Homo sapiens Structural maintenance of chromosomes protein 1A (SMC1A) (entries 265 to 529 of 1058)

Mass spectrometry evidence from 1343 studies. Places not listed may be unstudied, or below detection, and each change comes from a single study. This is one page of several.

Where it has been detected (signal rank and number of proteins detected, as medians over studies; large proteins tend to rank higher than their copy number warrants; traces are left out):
NB1 cells; #820 of 8300 (2 studies, 140 to 1500)
cortical plate; #460 of 2600 (1 study)
bone marrow plasma cells; #640 of 4900 (2 studies, 130 to 1100)
prefrontal cortex; #840 of 8500 (1 study)
Expi293F cells; #530 of 3400 (1 study)
SK-OV-3 cells; #600 of 4400 (4 studies, 460 to 960)
Patu-T cells; #480 of 2800 (1 study)
A549 cells (Homo sapiens with Influenza B virus); #670 of 5300 (1 study)
dermal microvascular endothelial cells; #750 of 6700 (2 studies, 240 to 1300)
DKFZ-BT40 cells; #690 of 5600 (1 study)
neutrophils; #510 of 3100 (4 studies, 78 to 1000)
NT2-D1 cells; #640 of 4800 (1 study)
hematopoietic stem cells; #550 of 3500 (1 study)
astrocytes (Homo sapiens with Severe acute respiratory syndrome coronavirus 2); #700 of 5600 (1 study)
Ewing sarcoma cells; #800 of 7300 (1 study)
OKF6/TERT1 cells; #610 of 4100 (1 study)
OE33 cells; #640 of 4600 (2 studies, 540 to 730)
kidney organoids; #590 of 3800 (2 studies, 33 to 1100)
mesenchymal stem cells; #750 of 6300 (3 studies, 520 to 1700)
blood neutrophils; #560 of 3500 (10 studies, middle half 430 to 940)
NIH:OVCAR-3 cells; #670 of 4900 (1 study)
SK-N-BE(2) cells; #770 of 6600 (2 studies, 250 to 1300)
umbilical cord blood; #450 of 2200 (1 study)
cortical organoids; #670 of 4800 (5 studies, 150 to 1300)
placental villi; #550 of 3200 (1 study)
IGROV1 cells; #700 of 5200 (1 study)
HT-1080 cells; #690 of 5000 (5 studies, 300 to 2200)
thoracic aorta; #810 of 6800 (1 study)
neuroblastoma cells; #510 of 2700 (2 studies, 180 to 830)
OVCAR-8 cells; #760 of 6000 (3 studies, 210 to 1500)
pancreatic tumor; #890 of 8200 (2 studies, 660 to 1100)
MUTZ-3 cells; #640 of 4200 (1 study)
lymphoma cell lines; #940 of 9100 (1 study)
valve interstitial cells; #860 of 7600 (1 study)
HEK293T cells (Homo sapiens with Human immunodeficiency virus 2); #280 of 820 (1 study)
induced neurons; #760 of 5900 (5 studies, 210 to 1900)
craniopharyngioma; #600 of 3600 (1 study)
A375 cells; #750 of 5600 (14 studies, middle half 630 to 1100)
THP-1 cells; #660 of 4400 (18 studies, middle half 560 to 840)
VCaP cells; #790 of 6300 (2 studies, 330 to 1200)
lentoid bodies; #940 of 8700 (1 study)
OVCAR-3 cells; #940 of 8700 (2 studies, 600 to 1300)
cerebral organoids; #750 of 5400 (9 studies, middle half 510 to 900)
HFF-1 cells (Homo sapiens with Human betaherpesvirus 5); #720 of 5100 (1 study)
U251 cells; #760 of 5400 (3 studies, 730 to 870)
U-87 MG cells; #880 of 7400 (3 studies, 790 to 1300)
HCT116 cells; #740 of 5100 (34 studies, middle half 580 to 940)
THP-1 cells (Homo sapiens with Semliki Forest virus); #730 of 4900 (1 study)
SW480 cells; #840 of 6500 (9 studies, middle half 640 to 1200)
T24 cells; #830 of 6400 (2 studies, 300 to 1400)
A1847 cells; #690 of 4400 (1 study)
HD-MB03 cells; #690 of 4300 (2 studies, 440 to 940)
CD8+ CAR-T cells; #840 of 6400 (1 study)
OPM-2 cells; #940 of 8100 (1 study)
bone marrow leukemic blasts; #490 of 2200 (1 study)
Jurkat cells; #810 of 5900 (18 studies, middle half 570 to 1300)
ES-2 cells; #740 of 4800 (1 study)
metastatic tumor; #480 of 2100 (1 study)
skull; #690 of 4200 (2 studies, 400 to 980)
chronic lymphocytic leukemia cells; #660 of 3800 (3 studies, 310 to 790)
A549 cells (Homo sapiens with Severe acute respiratory syndrome coronavirus 2); #680 of 4100 (4 studies, 350 to 1400)
fibroblasts; #810 of 5700 (6 studies, 240 to 2300)
naive B cells; #620 of 3300 (2 studies, 430 to 800)
Calu-3 cells; #930 of 7400 (2 studies, 290 to 1600)
soleus muscle; #640 of 3600 (1 study)
SK-MEL-28 cells; #900 of 7000 (2 studies, 760 to 1000)
mobilized peripheral blood CD34+ cells; #980 of 8300 (1 study)
MIA PaCa-2 cells; #780 of 5200 (12 studies, middle half 370 to 1000)
U2OS cells; #760 of 4800 (20 studies, middle half 430 to 1100)
A-498 cells; #800 of 5300 (2 studies, 290 to 1300)
1411H cells; #500 of 2100 (1 study)
SW48 cells; #640 of 3400 (1 study)
SNU-387 cells; #880 of 6300 (2 studies, 450 to 1300)
C1R cells; #530 of 2200 (1 study)
pancreatic islets; #850 of 5800 (2 studies, 470 to 1200)
LP-1 cells; #1000 of 8100 (1 study)
iPSC-derived microglia; #920 of 6700 (2 studies, 310 to 1500)
hESC-derived organoids; #960 of 7200 (1 study)
HT-29 cells; #960 of 7100 (6 studies, 45 to 1800)
UPMM3 cells; #650 of 3200 (1 study)
MRC-5 cells (Homo sapiens with Simian adenovirus Y25 with Severe acute respiratory syndrome coronavirus 2); #880 of 5900 (1 study)
SIG-M5 cells; #870 of 5800 (1 study)
EGI-1 cells; #870 of 5800 (1 study)
KM12 cells; #850 of 5500 (2 studies, 240 to 1500)
cancer-associated fibroblasts; #940 of 6700 (2 studies, 540 to 1300)
RD cells; #1000 of 7700 (2 studies, 500 to 1500)
LNCaP cells; #820 of 5000 (8 studies, middle half 700 to 1100)
HAP1 cells; #970 of 7000 (12 studies, middle half 150 to 1100)
brainstem organoids; #640 of 3000 (1 study)
MRC-5 cells; #800 of 4700 (2 studies, 650 to 950)
MCF-7 cells; #760 of 4200 (36 studies, middle half 490 to 950)
intermediate monocytes; #750 of 4100 (1 study)
BE(2)-C cells; #860 of 5400 (2 studies, 700 to 1000)
HBEC3-KT cells; #800 of 4600 (1 study)
Calu-3 cells (Homo sapiens with Severe acute respiratory syndrome coronavirus 2); #1000 of 7400 (4 studies, 120 to 2200)
AsPC-1 cells; #740 of 4000 (3 studies, 450 to 780)
CaOV3 cells; #840 of 5000 (1 study)
UM-UC-3 cells; #760 of 4100 (2 studies, 420 to 1100)
LM3 cells; #860 of 5300 (1 study)
H1299 cells; #1000 of 7300 (3 studies, 980 to 3800)
hTERT RPE-1 cells; #1000 of 7100 (3 studies, 270 to 1600)
hCMEC/D3 cells; #880 of 5500 (2 studies, 600 to 1200)
MV4-11 cells; #950 of 6300 (6 studies, 380 to 1400)
AMO-1 cells; #750 of 3900 (2 studies, 140 to 1400)
anterior lens capsule; #890 of 5500 (1 study)
liver sinusoidal endothelial cells; #990 of 6800 (1 study)
OV81.2 cells; #1000 of 7200 (1 study)
HMC3 cells; #1100 of 8100 (2 studies, 850 to 1300)
MM.1S cells; #910 of 5600 (8 studies, middle half 410 to 1300)
leukemic stem/progenitor cells; #1100 of 7800 (1 study)
esophagus; #920 of 5800 (3 studies, 450 to 1700)
breast; #790 of 4200 (4 studies, 320 to 2200)
A431/CCKBR cells; #720 of 3500 (1 study)
NCI-H660 cells; #1200 of 9500 (1 study)
Huh7 cells; #1000 of 7000 (12 studies, middle half 710 to 1300)
HSC-6 cells; #700 of 3200 (1 study)
SUP-T1 cells; #630 of 2700 (2 studies, 350 to 920)
OV231 cells; #1000 of 7200 (1 study)
K562 cells; #940 of 5900 (23 studies, middle half 590 to 1600)
SW620 cells; #870 of 5000 (6 studies, 280 to 1200)
LX-2 cells; #1000 of 7300 (2 studies, 780 to 1300)
Capan-2 cells; #600 of 2400 (3 studies, 520 to 830)
tumor interstitial fluid; #580 of 2200 (1 study)
NCM460 cells; #450 of 1300 (1 study)
ChiPS4 cells; #760 of 3900 (1 study)
DLD-1 cells; #760 of 3800 (9 studies, middle half 690 to 1300)
neural progenitor cells; #770 of 4000 (6 studies, 400 to 1000)
HUVEC-CS cells; #950 of 5900 (1 study)
ovarian carcinoma; #820 of 4400 (1 study)
SeAx cells; #730 of 3500 (1 study)
SiHa cells; #470 of 1400 (1 study)
PSN1 cells; #1200 of 8900 (1 study)
cultured breast cell line; #1100 of 6900 (1 study)
BT-474 cells; #970 of 5800 (4 studies, 280 to 1600)
epidermis; #630 of 2400 (2 studies, 350 to 900)
ovarian tumor; #1100 of 7300 (3 studies, 670 to 1900)
astrocytes; #800 of 4000 (3 studies, 450 to 2700)
HPAF-II cells; #780 of 3800 (2 studies, 660 to 900)
skeletal muscle fibers; #630 of 2400 (4 studies, 280 to 1300)
neural stem cells; #1200 of 8400 (2 studies, 1100 to 1300)
SUIT-2.028 cells; #540 of 1700 (1 study)
BJ-5ta cells; #1000 of 6400 (1 study)
metastatic pancreatic ductal adenocarcinoma tumor; #1100 of 7000 (1 study)
MelJuSo cells; #930 of 5000 (2 studies, 730 to 1100)
DU145 cells; #1000 of 6200 (2 studies, 910 to 1200)
iPSC-derived myoblasts; #990 of 5700 (1 study)
RPTEC/TERT1 cells; #760 of 3300 (2 studies, 620 to 900)
OVSAHO cells; #930 of 5000 (1 study)
KURAMOCHI cells; #940 of 5100 (1 study)
Huh1 cells; #1000 of 5900 (2 studies, 300 to 1800)
urothelial tumoroids; #830 of 3800 (1 study)
Panc-1 cells; #980 of 5300 (9 studies, middle half 710 to 1500)
EA.hy926 cells; #1200 of 7900 (2 studies, 930 to 1500)
LPS141 cells; #1100 of 6600 (1 study)
ARPE-19 cells; #1100 of 6600 (2 studies, 180 to 2000)
glioblastoma stem cells; #730 of 2900 (2 studies, 480 to 980)
A2780 cells; #1100 of 6100 (4 studies, 760 to 1500)
bladder cancer cell lines; #940 of 4900 (1 study)
kidney cortex; #1100 of 6200 (1 study)
Purkinje cells; #790 of 3400 (1 study)
JHOC-5 cells; #1100 of 6900 (2 studies, 1100 to 1200)
triple-negative breast cancer cells; #650 of 2300 (1 study)
IMR-32 cells; #770 of 3200 (1 study)
ovary; #820 of 3600 (2 studies, 660 to 980)
lung adenocarcinoma cells; #1200 of 7100 (2 studies, 140 to 2200)
carotid atherosclerotic plaque; #920 of 4400 (1 study)
HepAD38 cells; #920 of 4400 (1 study)
bone marrow mesenchymal stem cells; #1000 of 5500 (2 studies, 430 to 1600)
T cells; #850 of 3700 (7 studies, 390 to 1700)
LN-229 cells; #740 of 2900 (1 study)
colorectal cancer organoids; #1100 of 6200 (3 studies, 110 to 1400)
enteroids; #1100 of 6300 (1 study)
breast tumor; #920 of 4400 (6 studies, 720 to 1900)
MFM223 and MDA-MB-231 cells; #1200 of 6900 (1 study)
NCI-H23 cells; #1000 of 5400 (2 studies, 980 to 1100)
B cells; #760 of 2900 (3 studies, 32 to 1800)
Ramos cells; #950 of 4500 (5 studies, 560 to 1300)
WM239A cells; #1200 of 7200 (1 study)
HEK293A cells; #940 of 4400 (1 study)
HEK293T cells (Homo sapiens with Severe acute respiratory syndrome coronavirus 2); #1000 of 5200 (1 study)
glioma stem cells; #1200 of 7000 (3 studies, 1200 to 1800)
head and neck squamous cell carcinoma tumor; #1400 of 9200 (1 study)
trophectoderm-like cells; #1300 of 8600 (1 study)
H441 cells; #1300 of 7600 (3 studies, 450 to 1300)
HMy2.C1R cells; #1300 of 7700 (1 study)
NCI-H1975 cells; #1100 of 5500 (2 studies, 900 to 1200)
dermal lymphatic endothelial cells; #990 of 4600 (1 study)
coronary artery endothelial cells; #1000 of 4700 (3 studies, 360 to 1200)
MO3.13 cells; #620 of 1800 (4 studies, 410 to 1300)
ileum; #870 of 3500 (1 study)
SUIT-2 cells; #700 of 2300 (2 studies, 600 to 790)
PL45 cells; #730 of 2500 (1 study)
KM12SM cells; #1200 of 6700 (1 study)
HaCaT cells; #930 of 3900 (7 studies, 94 to 1400)
A375R cells; #1100 of 5600 (1 study)
imBMEP-A cells; #880 of 3500 (1 study)
myotubes; #1000 of 4800 (1 study)
A431 cells; #1200 of 6200 (4 studies, 720 to 1300)
trophoblast stem cells; #1100 of 5200 (2 studies, 380 to 1800)
CHLA-266 cells; #780 of 2700 (1 study)
iPSC-derived cortical neurons; #1100 of 5500 (2 studies, 1000 to 1200)
honeycomb cyst airway; #900 of 3500 (1 study)
THP-1 macrophages; #1100 of 4900 (7 studies, 430 to 2100)
SK-MEL-147 cells; #1400 of 8000 (1 study)
BLM cells; #1300 of 7700 (1 study)
iPSC-derived astrocytes; #1300 of 6800 (4 studies, 350 to 2900)
frontal lobe; #840 of 3000 (1 study)
dentate gyrus; #1100 of 4900 (1 study)
PC-3 and PC-3M cells; #800 of 2600 (1 study)
granulosa cells; #1100 of 4600 (3 studies, 1100 to 1800)
CuFi-5 cells; #950 of 3700 (1 study)
epidermal keratinocytes; #910 of 3400 (2 studies, 780 to 1000)
endothelial cells; #810 of 2700 (2 studies, 650 to 970)
LS174T cells; #1100 of 4700 (2 studies, 730 to 1400)
NT2 cells; #1200 of 6100 (2 studies, 1100 to 1400)
patient-derived tumoroids; #1300 of 6600 (1 study)
HPNE cells; #1100 of 4900 (1 study)
iPSC-derived cardiomyocytes; #1200 of 6000 (7 studies, 760 to 2600)
brain microvascular endothelial cells; #1100 of 4900 (5 studies, 790 to 1800)
BEAS-2B cells; #1200 of 5100 (2 studies, 1100 to 1200)
MCF10A cells; #1200 of 5600 (9 studies, middle half 1000 to 1700)
cytotrophoblast progenitor cells; #870 of 2900 (1 study)
melanoma; #1400 of 7300 (3 studies, 520 to 2100)
colorectal adenoma; #1200 of 5200 (2 studies, 780 to 1600)
pancreatic cancer cells; #1300 of 6300 (3 studies, 260 to 1300)
DAOY cells; #1300 of 5900 (2 studies, 550 to 2000)
NCI-H1650 cells; #940 of 3300 (1 study)
monocytes; #890 of 3000 (3 studies, 430 to 890)
HepG2 cells; #1300 of 6000 (20 studies, middle half 830 to 1800)
EBC-1 cells; #1200 of 5000 (2 studies, 1100 to 1200)
MNT-1 cells; #1200 of 5800 (2 studies, 490 to 2000)
kidney tubules; #1200 of 5000 (1 study)
RCC4 cells; #1300 of 6300 (1 study)
glioblastoma cells; #1300 of 6400 (5 studies, 140 to 2800)
BeWo b30 cells; #1100 of 4000 (1 study)
BT-20 cells; #1300 of 6000 (2 studies, 170 to 2400)
KGN cells; #1100 of 4100 (3 studies, 990 to 3100)
lung airway cells; #640 of 1500 (1 study)
NCI-H292 cells; #1300 of 6000 (1 study)
WPMY-1 cells; #930 of 3100 (1 study)
SK-MEL-2 cells; #1400 of 6600 (1 study)
RT-112 cells; #850 of 2600 (2 studies, 390 to 1300)
bone marrow; #1000 of 3800 (2 studies, 930 to 1200)
WM-266-4 cells; #830 of 2500 (1 study)
lung tumor; #1200 of 4700 (5 studies, 1100 to 2700)
H460 cells; #1200 of 4800 (2 studies, 1100 to 1300)
CD8+ T cells; #820 of 2400 (4 studies, 430 to 1700)
patient-derived glioblastoma cells; #1100 of 4100 (1 study)
cardiac organoids; #1200 of 5200 (2 studies, 820 to 1600)
MCF7-TR cells; #950 of 3100 (1 study)
umbilical vein endothelial cells; #1200 of 5400 (5 studies, 310 to 3300)
pancreatic tumor epithelium; #960 of 3200 (1 study)
HEL cells; #1300 of 5500 (1 study)
thyroid gland; #1100 of 4100 (2 studies, 940 to 1300)
RPE1 cells; #1100 of 3800 (4 studies, 850 to 1200)
LGG275 astrocytoma cells; #1300 of 5300 (1 study)
brain endothelial cells; #1600 of 8500 (1 study)
SCC-25 cells; #990 of 3300 (1 study)
UPMM2 cells; #950 of 3000 (1 study)
transplanted colon organoids; #1200 of 4700 (1 study)
SQ20B cells; #1000 of 3200 (1 study)
N/TERT keratinocytes; #1200 of 4700 (1 study)
podocytes; #910 of 2700 (2 studies, 850 to 970)
meninges; #990 of 3100 (1 study)
HK-2 cells; #1200 of 4600 (2 studies, 770 to 1700)